Glycine max LOC100306653 Uncharacterized protein

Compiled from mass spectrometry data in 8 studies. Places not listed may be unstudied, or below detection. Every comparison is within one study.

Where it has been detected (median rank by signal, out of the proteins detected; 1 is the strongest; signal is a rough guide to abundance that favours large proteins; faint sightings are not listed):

* alternative protein food [#52 of 4300 (1 study)]
* tofu [#41 of 1300 (1 study)]
* miso (microbial community with Glycine max) [#49 of 1200 (1 study)]
* tempeh (microbial community with Glycine max) [#62 of 1100 (1 study)]
* seed [#86 of 1800 (2 studies, 50 to 120)]
* soy milk [#48 of 160 (1 study)]
* radicle [#570 of 3100 (1 study)]
* root [#2400 of 5500 (1 study)]

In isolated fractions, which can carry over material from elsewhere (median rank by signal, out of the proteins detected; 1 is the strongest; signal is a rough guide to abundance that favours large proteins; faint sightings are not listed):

* seed, protein isolate [#49 of 220 (1 study)]